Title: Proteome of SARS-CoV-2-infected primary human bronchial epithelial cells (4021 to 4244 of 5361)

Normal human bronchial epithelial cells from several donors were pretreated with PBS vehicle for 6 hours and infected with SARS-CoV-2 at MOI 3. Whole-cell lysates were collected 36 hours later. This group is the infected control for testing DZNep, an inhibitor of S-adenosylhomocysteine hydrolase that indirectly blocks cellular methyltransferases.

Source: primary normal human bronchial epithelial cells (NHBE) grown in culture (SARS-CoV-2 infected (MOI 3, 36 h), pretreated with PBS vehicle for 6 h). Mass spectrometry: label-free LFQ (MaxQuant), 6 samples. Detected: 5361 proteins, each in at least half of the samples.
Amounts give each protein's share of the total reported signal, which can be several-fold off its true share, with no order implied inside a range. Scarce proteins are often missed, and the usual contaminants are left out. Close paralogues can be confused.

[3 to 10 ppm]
  AAAS [Q9NRG9]
  AAR2 [Q9Y312]
  ABR [Q12979]
  ACBD5 [Q5T8D3]
  ACP5 [P13686]
  ACSF3 [Q4G176]
  ACYP1 [P07311]
  AGA [P20933]
  AGPAT5 [Q9NUQ2]
  AIDA [Q96BJ3]
  AK6 [Q9Y3D8]
  AKAP17A [Q02040]
  ALG5 [Q9Y673]
  AMOTL2 [Q9Y2J4]
  ANKRD22 [Q5VYY1]
  APIP [Q96GX9]
  AQR [O60306]
  ARHGEF40 [Q8TER5]
  ATP5MF [P56134]
  ATP9A [O75110]
  BECN1 [Q14457]
  BLOC1S4 [Q9NUP1]
  BMPR2 [Q13873]
  BMS1 [Q14692]
  BRD2 [P25440]
  C1orf198 [Q9H425]
  CALCOCO2 [Q13137]
  CAVIN2 [O95810]
  CCM2 [Q9BSQ5]
  CCS [O14618]
  CD46 [P15529]
  CDC26 [Q8NHZ8]
  CDC42BPA [Q5VT25]
  CDK12 [Q9NYV4]
  CDK4 [P11802]
  CDK9 [P50750]
  CEP97 [Q8IW35]
  CHMP4C [Q96CF2]
  CLASRP [Q8N2M8]
  CLU [P10909]
  CNOT7 [Q9UIV1]
  COMMD5 [Q9GZQ3]
  COQ9 [O75208]
  CRYBG3 [Q68DQ2]
  CTR9 [Q6PD62]
  CUTC [Q9NTM9]
  CYTH1 [Q15438]
  DAGLB [Q8NCG7]
  DCAF13 [Q9NV06]
  DCBLD1 [Q8N8Z6]
  DCUN1D3 [Q8IWE4]
  DCXR [Q7Z4W1]
  DDAH1 [O94760]
  DDX41 [Q9UJV9]
  DDX47 [Q9H0S4]
  DEGS1 [O15121]
  DHRS9 [Q9BPW9]
  DHTKD1 [Q96HY7]
  DHX32 [Q7L7V1]
  DHX57 [Q6P158]
  DPF2 [Q92785]
  DPH5 [Q9H2P9]
  EBNA1BP2 [Q99848]
  ECHDC1 [Q9NTX5]
  EFNB2 [P52799]
  EIF4EBP2 [Q13542]
  EMC10 [Q5UCC4]
  ERCC2 [P18074]
  F8A1 [P23610]
  FAM169A [Q9Y6X4]
  FARP2 [O94887]
  FBXO6 [Q9NRD1]
  FBXO7 [Q9Y3I1]
  FER [P16591]
  FMNL2 [Q96PY5]
  FRK [P42685]
  FTO [Q9C0B1]
  GABPA [Q06546]
  GDAP2 [Q9NXN4]
  GEMIN7 [Q9H840]
  GOLGA1 [Q92805]
  GRAMD2B [Q96HH9]
  GRHL1 [Q9NZI5]
  GSTCD [Q8NEC7]
  GSTM1 [P09488]
  GSTT2B/GSTT2 [P0CG30]
  GTF2E2 [P29084]
  HOMER2 [Q9NSB8]
  HYI [Q5T013]
  ICMT [O60725]
  INPP5K [Q9BT40]
  ITM2B [Q9Y287]
  KIF3C [O14782]
  KLHL21 [Q9UJP4]
  LIG3 [P49916]
  LMBRD1 [Q9NUN5]
  LRATD1 [Q96KN4]
  LUC7L [Q9NQ29]
  LZIC [Q8WZA0]
  MAFF [Q9ULX9]
  MCM3AP [O60318]
  MCM5 [P33992]
  MED1 [Q15648]
  MED14 [O60244]
  MED15 [Q96RN5]
  METTL13 [Q8N6R0]
  METTL2B/METTL2A [Q6P1Q9]
  MICU1 [Q9BPX6]
  MID1 [O15344]
  MMUT [P22033]
  MOB3A [Q96BX8]
  MRPL43 [Q8N983]
  MRPS17 [Q9Y2R5]
  MTIF2 [P46199]
  MTMR14 [Q8NCE2]
  NAA20 [P61599]
  NCAPD2 [Q15021]
  NDOR1 [Q9UHB4]
  NDUFAF1 [Q9Y375]
  NDUFV2 [P19404]
  NFIC [P08651]
  NFKBIE [O00221]
  NMRAL1 [Q9HBL8]
  NOB1 [Q9ULX3]
  NRBP2 [Q9NSY0]
  NTMT1 [Q9BV86]
  OTUD6B [Q8N6M0]
  PAN3 [Q58A45]
  PARN [O95453]
  PARP14 [Q460N5]
  PEX16 [Q9Y5Y5]
  PHF6 [Q8IWS0]
  PHLDA1 [Q8WV24]
  PHLDB1 [Q86UU1]
  PI4KA [P42356]
  PLA2G4B [P0C869]
  PLSCR1 [O15162]
  POLR2C [P19387]
  POMK [Q9H5K3]
  PPFIBP2 [Q8ND30]
  PPHLN1 [Q8NEY8]
  PPIC [P45877]
  PRPF39 [Q86UA1]
  PTER [Q96BW5]
  PTGR2 [Q8N8N7]
  PTPN3 [P26045]
  PUM2 [Q8TB72]
  QTRT2 [Q9H974]
  RAB4B [P61018]
  RABL3 [Q5HYI8]
  RASSF6 [Q6ZTQ3]
  RBBP6 [Q7Z6E9]
  RBMXL1 [Q96E39]
  RBPMS [Q93062]
  RCC1L [Q96I51]
  RELL1 [Q8IUW5]
  REXO4 [Q9GZR2]
  RIOX1 [Q9H6W3]
  RNASET2 [O00584]
  RNF123 [Q5XPI4]
  RPS6KB2 [Q9UBS0]
  RTF1 [Q92541]
  RUSF1 [Q96GQ5]
  RXRA [P19793]
  SACS [Q9NZJ4]
  SAMHD1 [Q9Y3Z3]
  SASH1 [O94885]
  SAV1 [Q9H4B6]
  SCAF4 [O95104]
  SCRN3 [Q0VDG4]
  SDE2 [Q6IQ49]
  SDHC [Q99643]
  SENP3 [Q9H4L4]
  SHKBP1 [Q8TBC3]
  SIGMAR1 [Q99720]
  SIL1 [Q9H173]
  SLC25A17 [O43808]
  SLC25A22 [Q9H936]
  SLC30A7 [Q8NEW0]
  SLC38A10 [Q9HBR0]
  SMAD5 [Q99717]
  SMC4 [Q9NTJ3]
  SMOC1 [Q9H4F8]
  SPPL2A [Q8TCT8]
  SPR [P35270]
  SPRYD4 [Q8WW59]
  STEAP4 [Q687X5]
  STK11 [Q15831]
  STXBP4 [Q6ZWJ1]
  SUGP2 [Q8IX01]
  SYTL1 [Q8IYJ3]
  TANK [Q92844]
  TECPR1 [Q7Z6L1]
  THEM6 [Q8WUY1]
  THOC6 [Q86W42]
  THOC7 [Q6I9Y2]
  TIA1 [P31483]
  TMEM59 [Q9BXS4]
  TNFRSF10B [O14763]
  TNRC6B [Q9UPQ9]
  TP53BP2 [Q13625]
  TP53I11 [O14683]
  TRIM65 [Q6PJ69]
  TSSC4 [Q9Y5U2]
  TUBGCP4 [Q9UGJ1]
  UBE2G2 [P60604]
  UBR2 [Q8IWV8]
  UNC13B [O14795]
  UNC13D [Q70J99]
  USP53 [Q70EK8]
  VCAN [P13611]
  VIRMA [Q69YN4]
  VRK1 [Q99986]
  WAPL [Q7Z5K2]
  WDR36 [Q8NI36]
  WDR75 [Q8IWA0]
  WIPI1 [Q5MNZ9]
  WWC1 [Q8IX03]
  XRCC4 [Q13426]
  YEATS4 [O95619]
  ZC3H13 [Q5T200]
  ZFAND6 [Q6FIF0]
  ZSWIM8 [A7E2V4]
  ZZEF1 [O43149]